== Proteome of Trichodesmium erythraeum IMS101 culture at one point in a light:dark cycle (rows 1–224 of 1123) ==

Trichodesmium erythraeum IMS101 is a filamentous marine cyanobacterium that fixes both carbon and atmospheric nitrogen. It is unusual in running nitrogenase during the day alongside oxygen-evolving photosynthesis. This batch culture was grown on a 14:10 light:dark cycle with simulated dawn and dusk, and cells were filtered at one time point of that cycle. Whole-cell protein was digested with trypsin and identified against the IMS101 genome.

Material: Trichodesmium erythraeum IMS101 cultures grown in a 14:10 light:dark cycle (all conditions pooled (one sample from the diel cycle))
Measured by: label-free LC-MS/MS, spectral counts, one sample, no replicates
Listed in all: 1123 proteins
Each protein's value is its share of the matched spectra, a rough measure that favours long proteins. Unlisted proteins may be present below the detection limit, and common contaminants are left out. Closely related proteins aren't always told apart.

Tery_4327 groL2 chaperonin GroEL (638109215): 22000 ppm; Tery_3385 atpD ATP synthase F1 subcomplex beta subunit (638108369): 20000 ppm; Tery_0996 Phycobilisome protein (638106235): 18000 ppm; Tery_0476 tuf translation elongation factor 1A (EF-1A/EF-Tu) (638105791): 17000 ppm; Tery_0270 groL1 chaperonin GroEL (638105611): 16000 ppm; Tery_4410 cbbL ribulose 1,5-bisphosphate carboxylase large subunit (EC 4.1.1.39) (638109294): 16000 ppm; Tery_5048 phycocyanin, alpha subunit (638109853): 15000 ppm; Tery_0983 Phycobilisome protein (638106224): 15000 ppm; Tery_0998 Phycobilisome protein (638106237): 13000 ppm; Tery_2199 atpA ATP synthase F1 subcomplex alpha subunit (638107301): 11000 ppm; Tery_0984 Phycobilisome protein (638106225): 10000 ppm; Tery_3649 allophycocyanin beta subunit apoprotein (638108598): 10000 ppm; Tery_5049 phycocyanin, beta subunit (638109854): 8900 ppm; Tery_1891 peptidase-like (638107012): 8800 ppm; Tery_4661 metK methionine adenosyltransferase (EC 2.5.1.6) (638109526): 8600 ppm; Tery_1666 fld flavodoxin (638106801): 8500 ppm; Tery_3376 pgk phosphoglycerate kinase (EC 2.7.2.3) (638108361): 8000 ppm; Tery_4138 nifK Mo-nitrogenase MoFe protein subunit NifK (EC 1.18.6.1) (638109039): 7800 ppm; Tery_3498 Cna B-type (638108472): 7300 ppm; Tery_3834 L-glutamine synthetase (EC 6.3.1.2) (638108767): 7000 ppm; Tery_0450 transketolase (EC 2.2.1.1) (638105768): 6800 ppm.
Tery_4137 nifD Mo-nitrogenase MoFe protein subunit NifD precursor (EC 1.18.6.1) (638109038): 6500 ppm; Tery_1306 dnaK chaperone protein DnaK (638106494): 6500 ppm; Tery_2623 ahcY adenosylhomocysteinase (EC 3.3.1.1) (638107692): 6300 ppm; Tery_4030 glyceraldehyde 3-phosphate dehydrogenase (NADP+) (EC 1.2.1.13) (638108940): 6300 ppm; 638107525: 6200 ppm; Tery_3650 allophycocyanin alpha subunit apoprotein (638108599): 5900 ppm; Tery_4105 Phycobilisome linker polypeptide (638109006): 5700 ppm; Tery_4466 cyanobacterial porin (TC 1.B.23) (638109349): 5300 ppm; Tery_1892 peptidase-like (638107013): 5200 ppm; Tery_0847 metE methionine synthase (B12-independent) (EC 2.1.1.14) (638106118): 5100 ppm; Tery_1234 cyanobacterial porin (TC 1.B.23) (638106446): 5100 ppm; Tery_4024 pgi glucose-6-phosphate isomerase (EC 5.3.1.9) (638108934): 5100 ppm; Tery_2209 phycobilisome core-membrane linker protein (638107311): 4700 ppm; Tery_4666 psbB photosystem antenna protein-like (638109531): 4700 ppm; Tery_4465 cyanobacterial porin (TC 1.B.23) (638109348): 4600 ppm; Tery_1834 6-phosphogluconate dehydrogenase (decarboxylating) (EC 1.1.1.44) (638106955): 4600 ppm; Tery_3849 Carbonate dehydratase (638108781): 4500 ppm; Tery_3377 extracellular solute-binding protein, family 1 (638108362): 4500 ppm; Tery_4136 nifH Mo-nitrogenase iron protein subunit NifH (EC 1.18.6.1) (638109037): 4500 ppm; Tery_4509 fusA2 translation elongation factor 2 (EF-2/EF-G) (638109391): 4500 ppm; Tery_0999 Phycobilisome linker polypeptide (638106238): 4300 ppm.
Tery_2842 nitrogen regulatory protein P-II family (638107892): 3900 ppm; Tery_4099 fructose-bisphosphate aldolase (EC 4.1.2.13) (638108999): 3900 ppm; Tery_3909 Phycobilisome linker polypeptide (638108833): 3900 ppm; Tery_4335 ilvC ketol-acid reductoisomerase (EC 1.1.1.86) (638109222): 3900 ppm; Tery_4196 D-3-phosphoglycerate dehydrogenase (EC 1.1.1.95) (638109095): 3700 ppm; Tery_4593 plasmid segregation actin-type ATPase ParM (638109466): 3700 ppm; Tery_3852 ccmK2 microcompartments protein (638108784): 3600 ppm; Tery_0721 Transketolase-like (638106013): 3600 ppm; 638109386: 3500 ppm; Tery_3467 Hemolysin-type calcium-binding region (638108442): 3500 ppm; Tery_4669 psaA photosystem I core protein PsaA (638109534): 3400 ppm; Tery_2198 atpG ATP synthase F1 subcomplex gamma subunit (638107300): 3400 ppm; Tery_1998 neutral amino acid-binding protein/L-glutamate-binding protein/L-aspartate-binding protein (638107113): 3200 ppm; Tery_0948 sedoheptulose 1,7-bisphosphatase (EC 3.1.3.37)/D-fructose 1,6-bisphosphatase (EC 3.1.3.11) (638106200): 3100 ppm; Tery_2793 eno enolase (EC 4.2.1.11) (638107846): 3100 ppm; Tery_0419 Hemolysin-type calcium-binding region (638105740): 3100 ppm; Tery_2362 peptidase S8 and S53, subtilisin, kexin, sedolisin (638107455): 3000 ppm; Tery_3835 allophycocyanin beta-18 subunit apoprotein (638108768): 3000 ppm; Tery_3167 Serine--glyoxylate transaminase (638108176): 3000 ppm; Tery_3654 phosphoribulokinase (EC 2.7.1.19) (638108602): 2900 ppm; Tery_1541 pnp Polyribonucleotide nucleotidyltransferase (638106685): 2900 ppm.
Tery_3658 oxidoreductase FAD/NAD(P)-binding (638108605): 2800 ppm; Tery_2200 atpH ATP synthase F1 subcomplex delta subunit (638107302): 2800 ppm; Tery_4127 ATP-binding region, ATPase-like (638109028): 2800 ppm; Tery_0162 Redoxin (638105510): 2700 ppm; Tery_0513 psbC photosystem II 44 kDa subunit reaction center protein (638105827): 2700 ppm; Tery_1235 cysteine synthase (EC 2.5.1.47) (638106447): 2600 ppm; Tery_1687 fructose-bisphosphate aldolase (EC 4.1.2.13) (638106822): 2600 ppm; Tery_4668 psaB photosystem I core protein PsaB (638109533): 2600 ppm; Tery_1179 pre-sequence protease. Metallo peptidase. MEROPS family M16C (638106398): 2500 ppm; Tery_4773 hypothetical protein (638109623): 2500 ppm; Tery_0295 peptidase M1, membrane alanine aminopeptidase (638105633): 2500 ppm; Tery_2937 rpoC2 DNA-directed RNA polymerase subunit beta' (EC 2.7.7.6) (638107977): 2500 ppm; Tery_3959 Redoxin (638108876): 2400 ppm; Tery_2741 hemL glutamate-1-semialdehyde 2,1-aminomutase (EC 5.4.3.8) (638107801): 2300 ppm; Tery_4659 hypothetical protein (638109525): 2300 ppm; Tery_1809 hypothetical protein (638106931): 2300 ppm; Tery_4799 allophycocyanin alpha-B subunit apoprotein (638109647): 2300 ppm; Tery_3983 Malate dehydrogenase (oxaloacetate decarboxylating) (638108899): 2300 ppm; Tery_4104 Phycobilisome linker polypeptide (638109005): 2300 ppm; Tery_4395 glucose-1-phosphate adenylyltransferase (638109279): 2300 ppm; Tery_1634 photosystem I reaction center protein PsaF, subunit III (638106773): 2300 ppm.
Tery_2147 glgA glycogen/starch synthases, ADP-glucose type (638107254): 2300 ppm; Tery_1141 ndk nucleoside diphosphate kinase (EC 2.7.4.6) (638106364): 2300 ppm; Tery_1355 Hemolysin-type calcium-binding region (638106530): 2200 ppm; Tery_0600 hypothetical protein (638105904): 2200 ppm; Tery_2599 aldehyde dehydrogenase (acceptor) (EC 1.2.99.3) (638107669): 2200 ppm; Tery_0882 argG argininosuccinate synthase (EC 6.3.4.5) (638106145): 2100 ppm; Tery_3755 ftsH membrane protease FtsH catalytic subunit (EC 3.4.24.-) (638108696): 2100 ppm; Tery_3819 beta-ketoacyl synthase (638108753): 2100 ppm; Tery_2710 Hemolysin-type calcium-binding region (638107772): 2100 ppm; Tery_2939 rpoB DNA-directed RNA polymerase subunit beta (EC 2.7.7.6) (638107979): 2100 ppm; Tery_0684 zwf glucose-6-phosphate 1-dehydrogenase (EC 1.1.1.49) (638105981): 2100 ppm; Tery_2657 nitroreductase (638107725): 2000 ppm; Tery_0586 tig trigger factor (638105890): 2000 ppm; Tery_2996 rpsE SSU ribosomal protein S5P (638108031): 2000 ppm; Tery_4403 leuB 3-isopropylmalate dehydrogenase (EC 1.1.1.85) (638109287): 1900 ppm; Tery_2593 Periplasmic protein TonB links inner and outer membranes-like (638107664): 1900 ppm; Tery_3917 photosystem II manganese-stabilizing protein PsbO (638108840): 1900 ppm; Tery_2995 rplO LSU ribosomal protein L15P (638108030): 1900 ppm; Tery_4723 TPR repeat (638109582): 1900 ppm; Tery_5038 1-Cys peroxiredoxin (EC 1.11.1.15) (638109845): 1900 ppm; Tery_1873 SPFH domain, Band 7 family protein (638106994): 1900 ppm.
Tery_0985 Phycobilisome linker polypeptide (638106226): 1900 ppm; Tery_3791 photosystem I protein PsaD (638108726): 1900 ppm; Tery_0283 tal transaldolase (EC 2.2.1.2) (638105622): 1900 ppm; Tery_4408 ribulose 1,5-bisphosphate carboxylase small subunit (EC 4.1.1.39) (638109292): 1800 ppm; Tery_0069 pepA leucyl aminopeptidase (EC:3.4.11.1). Metallo peptidase. MEROPS family M17 (638105432): 1800 ppm; Tery_1014 psaE photosystem I reaction centre subunit IV/PsaE (638106252): 1800 ppm; Tery_1829 AMP-dependent synthetase and ligase (638106950): 1800 ppm; Tery_4594 ftsH membrane protease FtsH catalytic subunit (EC 3.4.24.-) (638109467): 1700 ppm; Tery_3012 rplC LSU ribosomal protein L3P (638108047): 1700 ppm; Tery_4635 secA protein translocase subunit secA (638109504): 1700 ppm; Tery_2989 rpsK SSU ribosomal protein S11P (638108024): 1700 ppm; Tery_4702 RNA-binding region RNP-1 (638109562): 1700 ppm; Tery_2563 plastocyanin (638107636): 1700 ppm; Tery_0683 tal transaldolase (EC 2.2.1.2) (638105980): 1700 ppm; Tery_2660 glyA serine hydroxymethyltransferase (EC 2.1.2.1) (638107727): 1600 ppm; Tery_3446 L-proline dehydrogenase (EC 1.5.99.8)/delta-1-pyrroline-5-carboxylate dehydrogenase (EC 1.5.1.12) (638108423): 1600 ppm; Tery_4645 Transketolase, central region (638109513): 1600 ppm; Tery_5078 Transketolase, central region (638109878): 1600 ppm; Tery_2065 gatA aspartyl/glutamyl-tRNA(Asn/Gln) amidotransferase subunit A (EC 6.3.5.-) (638107176): 1600 ppm; Tery_1230 psbDII photosystem II D2 protein (photosystem q(a) protein) (638106443): 1600 ppm; Tery_2777 glycerophosphoryl diester phosphodiesterase (638107835): 1600 ppm.
Tery_3694 glycogen/starch/alpha-glucan phosphorylases (638108641): 1600 ppm; Tery_0585 clpP ATP-dependent Clp protease proteolytic subunit ClpP (EC 3.4.21.92) (638105889): 1600 ppm; Tery_3183 SSU ribosomal protein S30P/sigma 54 modulation protein (638108190): 1600 ppm; Tery_3314 Tetratricopeptide TPR_2 (638108300): 1600 ppm; Tery_4326 groS chaperonin Cpn10 (638109214): 1600 ppm; Tery_1859 transcriptional regulator AbrB (638106980): 1600 ppm; Tery_4663 SSU ribosomal protein S1P (638109528): 1500 ppm; Tery_3508 hypothetical protein (638108482): 1500 ppm; Tery_0587 asd aspartate semialdehyde dehydrogenase (EC 1.2.1.11) (638105891): 1500 ppm; Tery_0264 rplA LSU ribosomal protein L1P (638105604): 1500 ppm; Tery_0474 rpsG SSU ribosomal protein S7P (638105789): 1500 ppm; Tery_1794 hypothetical protein (638106918): 1500 ppm; Tery_3544 sulfite reductase (ferredoxin) (EC 1.8.7.1) (638108515): 1500 ppm; Tery_3976 infB bacterial translation initiation factor 2 (bIF-2) (638108892): 1500 ppm; Tery_2202 atpG ATP synthase F0 subcomplex B' subunit (638107304): 1500 ppm; Tery_3586 ileS Isoleucyl-tRNA synthetase (EC 6.1.1.5) (638108551): 1500 ppm; Tery_2625 sat sulfate adenylyltransferase (EC 2.7.7.4) (638107694): 1500 ppm; Tery_3559 PpiC-type peptidyl-prolyl cis-trans isomerase (638108528): 1500 ppm; Tery_3878 lipase (638108807): 1500 ppm; Tery_1128 purH IMP cyclohydrolase (EC 3.5.4.10)/phosphoribosylaminoimidazolecarboxamide formyltransferase (EC 2.1.2.3) (638106351): 1400 ppm; Tery_1798 petA cytochrome f (638106922): 1400 ppm.
Tery_2024 fabI Enoyl-[acyl-carrier-protein] reductase (638107141): 1400 ppm; Tery_3121 O-methyltransferase, family 2 (638108133): 1400 ppm; Tery_3766 ftsZ cell division protein FtsZ (638108704): 1400 ppm; Tery_3171 dihydrolipoamide dehydrogenase (EC 1.8.1.4) (638108180): 1400 ppm; Tery_1137 petB cytochrome b/b6-like (638106360): 1400 ppm; Tery_1610 bacterial nucleoid protein Hbs (638106752): 1400 ppm; Tery_0366 phosphonate ABC transporter, periplasmic phosphonate-binding protein (638105693): 1400 ppm; Tery_1229 hypothetical protein (638106442): 1400 ppm; Tery_4027 conserved hypothetical protein 103 (638108937): 1400 ppm; Tery_2528 rpiA ribose-5-phosphate isomerase (EC 5.3.1.6) (638107606): 1400 ppm; Tery_1667 photosystem antenna protein-like (638106802): 1400 ppm; Tery_1831 catalytic domain of components of various dehydrogenase complexes (638106952): 1400 ppm; Tery_2201 atpF ATP synthase F0, B subunit (638107303): 1300 ppm; Tery_3011 rplD LSU ribosomal protein L4P (638108046): 1300 ppm; Tery_2877 carbamoyl-phosphate synthase large subunit (638107926): 1300 ppm; Tery_2606 ribulose-5-phosphate 3-epimerase (EC 5.1.3.1) (638107675): 1300 ppm; Tery_3130 Glycine amidinotransferase (638108140): 1300 ppm; Tery_0265 rplK LSU ribosomal protein L11P (638105605): 1300 ppm; Tery_2686 psbV cytochrome c, class I (638107749): 1300 ppm; Tery_0275 glucose-methanol-choline oxidoreductase (638105615): 1300 ppm; Tery_3826 Dimethylaniline monooxygenase (N-oxide forming) (638108760): 1300 ppm.
Tery_2435 lysA diaminopimelate decarboxylase (EC 4.1.1.20) (638107523): 1300 ppm; Tery_2988 rpoA DNA-directed RNA polymerase subunit alpha (EC 2.7.7.6) (638108023): 1300 ppm; Tery_3537 phosphate ABC transporter substrate-binding protein, PhoT family (TC 3.A.1.7.1) (638108508): 1200 ppm; Tery_0728 acsF Mg-protoporphyrin IX monomethyl ester (oxidative) cyclase (EC 1.14.13.81) (638106020): 1200 ppm; Tery_3010 rplW LSU ribosomal protein L23P (638108045): 1200 ppm; Tery_1093 hypothetical protein (638106320): 1200 ppm; 638106659: 1200 ppm; Tery_1965 cyanophycin synthetase (638107083): 1200 ppm; Tery_1108 UBA/THIF-type NAD/FAD binding fold (638106333): 1200 ppm; Tery_4957 hypothetical protein (638109768): 1200 ppm; Tery_3843 gatB aspartyl/glutamyl-tRNA(Asn/Gln) amidotransferase subunit B (EC 6.3.5.-) (638108775): 1200 ppm; 638108364: 1200 ppm; Tery_0477 rpsJ SSU ribosomal protein S10P (638105792): 1200 ppm; Tery_4747 NADPH-glutathione reductase (EC 1.8.1.7) (638109600): 1200 ppm; Tery_0863 protein of unknown function DUF255 (638106130): 1200 ppm; Tery_2218 protoporphyrinogen oxidase (EC 1.3.3.4) (638107320): 1100 ppm; Tery_0715 methyl-accepting chemotaxis sensory transducer with GAF sensor (638106008): 1100 ppm; Tery_1926 aldehyde dehydrogenase (638107047): 1100 ppm; Tery_0171 3-deoxy-D-arabinoheptulosonate-7-phosphate synthase (EC 2.5.1.54) (638105517): 1100 ppm; Tery_4608 porphobilinogen synthase (EC 4.2.1.24) (638109479): 1100 ppm; 638108278: 1100 ppm.
Tery_4532 Rhodanese-like (638109409): 1100 ppm; Tery_5066 pdhA Pyruvate dehydrogenase (lipoamide) (638109867): 1100 ppm; Tery_2881 glyceraldehyde-3-phosphate dehydrogenase (NAD+) (EC 1.2.1.12) (638107929): 1100 ppm; Tery_2371 acsA acetyl-coenzyme A synthetase (EC 6.2.1.1) (638107464): 1100 ppm; Tery_3548 hypothetical protein (638108518): 1100 ppm; Tery_4815 ndhH NADH dehydrogenase subunit D (EC 1.6.5.3) (638109659): 1100 ppm; Tery_0483 ribonuclease, Rne/Rng family (638105798): 1100 ppm; Tery_1481 sulfotransferase (638106633): 1100 ppm; Tery_0451 3-oxoacyl-[acyl-carrier-protein] synthase II (EC 2.3.1.41) (638105769): 1100 ppm; Tery_1296 4-alpha-glucanotransferase (EC 2.4.1.25) (638106488): 1100 ppm; Tery_0466 glutamate synthase (ferredoxin) (EC 1.4.7.1) (638105782): 1100 ppm; Tery_4701 RNA-binding region RNP-1 (638109561): 1100 ppm; Tery_0201 aminotransferase, class V (638105546): 1100 ppm; Tery_3534 phosphate ABC transporter substrate-binding protein, PhoT family (TC 3.A.1.7.1) (638108506): 1000 ppm; Tery_0475 fusA1 translation elongation factor 2 (EF-2/EF-G) (638105790): 1000 ppm; Tery_0685 OpcA protein (638105982): 1000 ppm; Tery_5018 hypothetical protein (638109827): 1000 ppm; Tery_1138 C-terminal processing peptidase-2. Serine peptidase. MEROPS family S41A (638106361): 1000 ppm; Tery_0313 band 7 protein (638105647): 1000 ppm; Tery_3438 3-oxoacyl-[acyl-carrier-protein] reductase (EC 1.1.1.100) (638108414): 1000 ppm; Tery_1091 phage Tail Collar (638106318): 1000 ppm.
Tery_2481 TPR repeat (638107563): 1000 ppm; Tery_2354 aspS aspartyl-tRNA synthetase (EC 6.1.1.12) (638107447): 1000 ppm; Tery_3778 frr ribosome recycling factor (638108714): 1000 ppm; Tery_2063 pheT phenylalanyl-tRNA synthetase beta subunit (EC 6.1.1.20) (638107174): 1000 ppm; Tery_0149 Rho termination factor-like (638105498): 1000 ppm; Tery_0664 aconitase (EC 4.2.1.3) (638105963): 1000 ppm; Tery_0268 rplS LSU ribosomal protein L19P (638105609): 1000 ppm; Tery_4705 NAD(P)(+) transhydrogenase (AB-specific) (638109565): 1000 ppm; Tery_3732 DEAD/DEAH box helicase-like (638108675): 1000 ppm; Tery_2993 adk Adenylate kinase (EC 2.7.4.3) (638108028): 1000 ppm; Tery_2814 peptidase-like (638107866): 1000 ppm; Tery_4017 glutathione S-transferase-like (638108927): 1000 ppm; Tery_0130 urea-binding protein (638105479): 1000 ppm; Tery_2204 atpB ATP synthase F0 subcomplex A subunit (638107306): 960 ppm.

Photosynthesis dominates the top of the list: phycocyanin, allophycocyanin and other phycobilisome proteins with their linkers, the RuBisCO large subunit, ATP synthase subunits and the carboxysome shell protein CcmK2. All three nitrogenase subunits (NifH, NifD and NifK) rank among the more abundant proteins, together with flavodoxin, glutamine synthetase and a P-II nitrogen regulator, which fits active nitrogen fixation. The time of day of this sample is not specified, and nitrogenase levels in Trichodesmium vary strongly over the diel cycle.